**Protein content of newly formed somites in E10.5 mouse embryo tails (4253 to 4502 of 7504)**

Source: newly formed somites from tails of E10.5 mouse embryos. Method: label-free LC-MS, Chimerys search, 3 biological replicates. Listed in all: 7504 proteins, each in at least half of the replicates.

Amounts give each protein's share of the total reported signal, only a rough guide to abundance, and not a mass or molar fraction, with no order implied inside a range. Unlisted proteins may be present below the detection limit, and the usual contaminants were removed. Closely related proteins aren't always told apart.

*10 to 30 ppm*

| gene | name |
| --- | --- |
| 2700097O09Rik | RIKEN cDNA 2700097O09 |
| Abcb10 | ATP-binding cassette sub-family B member 10, mitochondrial |
| Acsf3 | Malonate--CoA ligase ACSF3, mitochondrial |
| Armc1 | Armadillo repeat-containing protein 1 |
| Arxes1 | Adipocyte-related X-chromosome expressed sequence 1 |
| Atp11c | Phospholipid-transporting ATPase |
| Baiap2 | BAR/IMD domain-containing adapter protein 2 |
| Bend3 | BEN domain-containing protein 3 |
| Birc5 | Baculoviral IAP repeat-containing protein 5 |
| Bod1 | Biorientation of chromosomes in cell division protein 1 |
| Calcoco1 | Calcium-binding and coiled-coil domain-containing protein 1 |
| Cast | Calpastatin |
| Cbr4 | 3-oxoacyl-[acyl-carrier-protein] reductase |
| Cc2d1b | Coiled-coil and C2 domain-containing protein 1B |
| Ccdc8 | Coiled-coil domain-containing protein 8 homolog |
| Cd276 | CD276 antigen |
| Cer1 | Cerberus |
| Chd6 | Chromodomain-helicase-DNA-binding protein 6 |
| Cltb | Clathrin light chain |
| Cnot4 | CCR4-NOT transcription complex subunit 4 |
| Cr1l | Complement component receptor 1-like protein |
| Cyb5r4 | Cytochrome b5 reductase 4 |
| Cybc1 | Cytochrome b-245 chaperone 1 |
| Dhx35 | DEAH (Asp-Glu-Ala-His) box polypeptide 35 |
| Dnajb4 | DnaJ homolog subfamily B member 4 |
| Dnajc5 | Dnajc5 protein |
| Dnmt3b | DNA cytosine methyltransferase 3b6 |
| Dpcd | Protein DPCD |
| Ears2 | Nondiscriminating glutamyl-tRNA synthetase EARS2, mitochondrial |
| Egln1 | Egl nine homolog 1 |
| Eipr1 | EARP and GARP complex-interacting protein 1 |
| Endog | Endonuclease G, mitochondrial |
| Epdr1 | Mammalian ependymin-related protein 1 |
| Epha1 | Ephrin type-A receptor 1 |
| Ergic3 | Endoplasmic reticulum-Golgi intermediate compartment protein 3 |
| Fbn1 | Fibrillin-1 |
| Fem1b | Protein fem-1 homolog B |
| Foxp1 | Forkhead box protein P1 |
| Frmd4a | FERM domain-containing protein 4A |
| Fyco1 | FYVE and coiled-coil domain-containing protein 1 |
| Gmeb2 | Glucocorticoid modulatory element-binding protein 2 |
| Gmppa | Putative uncharacterized protein |
| Gpt2 | Alanine aminotransferase 2 |
| Gstm2 | Glutathione S-transferase Mu 2 |
| Hmcn1 | Hemicentin-1 |
| Hsd11b2 | 11-beta-hydroxysteroid dehydrogenase type 2 |
| Ikbkb | Ikbkb protein |
| Islr | Immunoglobulin superfamily containing leucine-rich repeat protein |
| Itga1 | Integrin alpha-1 |
| Khdc4 | KH homology domain-containing protein 4 |
| Kiaa2013 | Uncharacterized protein KIAA2013 |
| Kyat3 | Kynurenine--oxoglutarate transaminase 3 |
| Ldah | Lipid droplet-associated hydrolase |
| Lpar1 | Endothelial differentiation, lysophosphatidic acid G-protein-coupled receptor, 2, isoform CRA_b |
| Mad2l1bp | MKIAA0110 protein |
| Map2k3 | Putative uncharacterized protein |
| Mavs | Mitochondrial antiviral-signaling protein |
| Mcm10 | Protein MCM10 homolog |
| Men1 | Menin |
| Mff | Uncharacterized protein |
| Mmgt1 | ER membrane protein complex subunit 5 |
| Mrpl27 | Large ribosomal subunit protein bL27m |
| Mrpl55 | Large ribosomal subunit protein mL55 |
| Mrps24 | Small ribosomal subunit protein uS3m |
| Nbdy | RIKEN cDNA 2210013O21 gene |
| Ncs1 | Neuronal calcium sensor 1 |
| Neo1 | Neogenin |
| Nkap | NF-kappa-B-activating protein |
| Nt5c | 5'(3')-deoxyribonucleotidase, cytosolic type |
| Nt5c3a | Cytosolic 5'-nucleotidase 3A |
| Palm3 | Paralemmin-3 |
| Papolg | Poly(A) polymerase gamma |
| Pawr | PRKC apoptosis WT1 regulator protein |
| Pcdhgc3 | Protocadherin gamma C3 |
| Pcyt2 | Ethanolamine-phosphate cytidylyltransferase |
| Pdpk1 | 3-phosphoinositide-dependent protein kinase 1 |
| Poglut3 | Protein O-glucosyltransferase 3 |
| Ppp2r2d | Serine/threonine-protein phosphatase 2A 55 kDa regulatory subunit B delta isoform |
| Prkab1 | Putative uncharacterized protein |
| Ptges2 | Prostaglandin E synthase 2 |
| Ptpn13 | Protein tyrosine phosphatase, non-receptor type 13 |
| Ptpn6 | Tyrosine-protein phosphatase non-receptor type |
| Pura | Transcriptional activator protein Pur-alpha |
| Pus7l | Pseudouridylate synthase PUS7L |
| Q8C9M6 | Large ribosomal subunit protein bL33m |
| Ralbp1 | Putative uncharacterized protein |
| Rbm34 | RNA-binding protein 34 |
| Ric8b | Chaperone Ric-8B |
| Riok3 | Putative uncharacterized protein |
| Ripk1 | Receptor-interacting serine/threonine-protein kinase 1 |
| Rnf31 | Putative Ariadne-like ubiquitin ligase PAUL |
| Rp9 | Retinitis pigmentosa 9 protein |
| Rps4l | 40S ribosomal protein S4 |
| Rusf1 | CDNA sequence BC017158 |
| Rwdd4 | RWD domain-containing protein 4 |
| Scfd2 | Putative uncharacterized protein |
| Sco1 | Protein SCO1 homolog, mitochondrial |
| Sde2 | Splicing regulator SDE2 |
| Sel1l | MKIAA4137 protein |
| Sema4c | Semaphorin-4C |
| Senp1 | Sentrin-specific protease 1 |
| Senp7 | Sentrin-specific protease 7 |
| Six4 | Homeobox protein SIX4 |
| Slc25a20 | Solute carrier family 25 (Mitochondrial carnitine/acylcarnitine translocase), member 20 |
| Slc7a1 | High affinity cationic amino acid transporter 1 |
| Slc7a6os | Probable RNA polymerase II nuclear localization protein SLC7A6OS |
| Smg7 | Nonsense-mediated mRNA decay factor SMG7 |
| Smpd2 | Sphingomyelin phosphodiesterase 2 |
| Snupn | Snurportin-1 |
| Sp1 | Transcription factor Sp1 |
| Spag5 | Sperm-associated antigen 5 |
| Srcap | Snf2-related CREBBP activator protein |
| Srfbp1 | Serum response factor-binding protein 1 |
| Synj1 | Synaptojanin-1 |
| Syvn1 | E3 ubiquitin-protein ligase synoviolin |
| Taf5l | TAF5-like RNA polymerase II p300/CBP-associated factor-associated factor 65 kDa subunit 5L |
| Tagln3 | Transgelin-3 |
| Tcf20 | Transcription factor 20 |
| Timm21 | Mitochondrial import inner membrane translocase subunit Tim21 |
| Tmem41b | Transmembrane protein 41B |
| Tmt1a | UbiE1 |
| Tpp1 | Tripeptidyl-peptidase 1 |
| Trim27 | Zinc finger protein RFP |
| Tro | Tro protein |
| Tsc22d2 | TSC22 domain family protein 2 |
| Ubac2 | Ubiquitin-associated domain-containing protein 2 |
| Ubn2 | Ubinuclein-2 |
| Ubxn4 | UBX domain containing 2, isoform CRA_a |
| Uri1 | Unconventional prefoldin RPB5 interactor |
| Vezf1 | Vascular endothelial zinc finger 1 |
| Vps26c | Vacuolar protein sorting-associated protein 26C |
| Wdr35 | WD repeat-containing protein 35 |
| Xxylt1 | Xyloside xylosyltransferase 1 |
| Yipf3 | Protein YIPF3 |
| Zfp91 | E3 ubiquitin-protein ligase ZFP91 |
| Znf281 | Zinc finger protein 281 |
| Znf568 | Zinc finger protein 568 |

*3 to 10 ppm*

| gene name | protein name |
| --- | --- |
| 2210016L21Rik | RIKEN cDNA 2210016L21 gene |
| Aasdhppt | L-aminoadipate-semialdehyde dehydrogenase-phosphopantetheinyl transferase |
| Acrbp | Acrosin-binding protein |
| Ago1 | Protein argonaute-1 |
| Aida | Axin interactor, dorsalization-associated protein |
| Ak1 | Adenylate kinase isoenzyme 1 |
| Alms1 | Alstrom syndrome protein 1 homolog |
| Anxa11 | Annexin A11 |
| Appbp2 | Amyloid protein-binding protein 2 |
| Arhgap21 | Rho GTPase-activating protein 21 |
| Braf | Serine/threonine-protein kinase B-raf |
| Cactin | Splicing factor Cactin |
| Camk1 | Calcium/calmodulin-dependent protein kinase I |
| Cap2 | Adenylyl cyclase-associated protein 2 |
| Chmp2b | Charged multivesicular body protein 2b |
| Chst14 | Carbohydrate sulfotransferase |
| Cmc2 | COX assembly mitochondrial protein 2 homolog |
| Cpm | Carboxypeptidase M |
| Cript | Cysteine-rich PDZ-binding protein |
| Dennd6a | Protein DENND6A |
| Dnajc19 | Mitochondrial import inner membrane translocase subunit TIM14 |
| Dnajc21 | DnaJ homolog subfamily C member 21 |
| Dxo | DOM-3 homolog Z (C. elegans), isoform CRA_a |
| Edem3 | alpha-1,2-Mannosidase |
| Efemp2 | EGF-containing fibulin-like extracellular matrix protein 2 |
| Efnb2 | Ephrin-B2 |
| Eif2ak4 | eIF-2-alpha kinase GCN2 |
| Elf2 | ETS-related transcription factor Elf-2 |
| Eps15 | Epidermal growth factor receptor substrate 15 |
| Fadd | FAS-associated death domain protein |
| Fam193b | Protein FAM193B |
| Fam3c | Fam3c protein |
| Fancd2 | Fanconi anemia group D2 protein homolog |
| Fbxo38 | F-box only protein 38 |
| Fndc3a | Fibronectin type-III domain-containing protein 3A |
| Foxp4 | Forkhead box protein P4 |
| Fpgs | Folylpolyglutamate synthase, mitochondrial |
| Glcci1 | Glucocorticoid-induced transcript 1 protein |
| Gm20671 | Uncharacterized protein |
| Gon4l | GON-4-like protein |
| Gosr1 | Golgi SNAP receptor complex member 1 |
| H2-Ke6 | H2-K region expressed gene 6, isoform CRA_a |
| Hikeshi | Protein Hikeshi |
| Hmgn1 | Non-histone chromosomal protein HMG-14 |
| Hoxa13 | Homeobox protein Hox-A13 |
| Hoxd13 | Homeobox protein Hox-D13 |
| Ift74 | Intraflagellar transport protein 74 homolog |
| Ift80 | Intraflagellar transport protein 80 homolog |
| Ipo13 | Importin-13 |
| Iqsec1 | IQ motif and SEC7 domain-containing protein 1 |
| L2hgdh | L-2-hydroxyglutarate dehydrogenase, mitochondrial |
| Lamb2 | Laminin subunit beta-2 |
| Lamtor3 | Ragulator complex protein LAMTOR3 |
| Limk2 | LIM domain kinase 2 |
| Lman2l | Lectin, mannose-binding 2-like, isoform CRA_b |
| Lmf2 | Lipase maturation factor 2 |
| LOC72520 | LOC72520 protein |
| Loxl2 | Lysyl oxidase homolog 2 |
| Maip1 | m-AAA protease-interacting protein 1, mitochondrial |
| Map3k20 | Mitogen-activated protein kinase kinase kinase 20 |
| Mapk9 | Mitogen-activated protein kinase |
| Med29 | Mediator of RNA polymerase II transcription subunit 29 |
| Mettl6 | tRNA N(3)-cytidine methyltransferase METTL6 |
| Mga | MAX gene-associated protein |
| Mrgbp | MRG/MORF4L-binding protein |
| Mrpl20 | Large ribosomal subunit protein bL20m |
| Mrps18a | 28S ribosomal protein S18a, mitochondrial |
| Mtmr3 | Phosphatidylinositol-3,5-bisphosphate 3-phosphatase MTMR3 |
| Myadm | Myadm protein |
| Myl9 | Myosin regulatory light polypeptide 9 |
| Nabp2 | SOSS complex subunit B1 |
| ND1 | NADH-ubiquinone oxidoreductase chain 1 |
| Ndufaf7 | Protein arginine methyltransferase NDUFAF7, mitochondrial |
| Ndufb2 | NADH dehydrogenase [ubiquinone] 1 beta subcomplex subunit 2, mitochondrial |
| Nfya | Nfya protein |
| Npepl1 | Putative uncharacterized protein |
| Nsl1 | Kinetochore-associated protein NSL1 homolog |
| Ntn1 | Netrin-1 |
| Nufip1 | FMR1-interacting protein NUFIP1 |
| Orc6 | Origin recognition complex subunit 6 |
| Otud7b | OTU domain-containing protein 7B |
| Pacsin3 | Protein kinase C and casein kinase substrate in neurons 3, isoform CRA_a |
| Paxip1 | PAX-interacting protein 1 |
| Pdcl | Putative uncharacterized protein |
| Pf4 | C-X-C motif chemokine |
| Pithd1 | PITH domain-containing protein 1 |
| Plg | Plasminogen |
| Ppt1 | Palmitoyl-protein thioesterase |
| Prmt9 | Putative protein arginine N-methyltransferase 9 |
| Ptpra | Receptor-type tyrosine-protein phosphatase |
| Rflnb | Refilin-B |
| Sar1b | Small COPII coat GTPase SAR1B |
| Selenot | Thioredoxin reductase-like selenoprotein T |
| Snip1 | Smad nuclear-interacting protein 1 |
| Spast | Spastin |
| Spice1 | Spindle and centriole-associated protein 1 |
| Surf1 | SURF1-like protein |
| Surf2 | Surfeit locus protein 2 |
| Tbl1xr1 | F-box-like/WD repeat-containing protein TBL1XR1 |
| Tceal3 | Transcription elongation factor A protein-like 3 |
| Thap11 | THAP domain-containing protein 11 |
| Trim56 | E3 ubiquitin-protein ligase TRIM56 |
| Tspan14 | Tetraspanin-14 |
| Tyw1 | S-adenosyl-L-methionine-dependent tRNA 4-demethylwyosine synthase TYW1 |
| Ube2a | Ubiquitin-conjugating enzyme E2 A |
| Ube2d1 | Ubiquitin-conjugating enzyme E2 D1 |
| Vipas39 | Spermatogenesis-defective protein 39 homolog |
| Vps13b | Intermembrane lipid transfer protein VPS13B |
| Wdr7 | WD repeat-containing protein 7 |
| Znf146 | Zinc finger protein OZF |
| Znf521 | Zinc finger protein 521 |
| Zng1 | Zinc-regulated GTPase metalloprotein activator 1 |
| Zscan21 | Zinc finger and SCAN domain-containing protein 21 |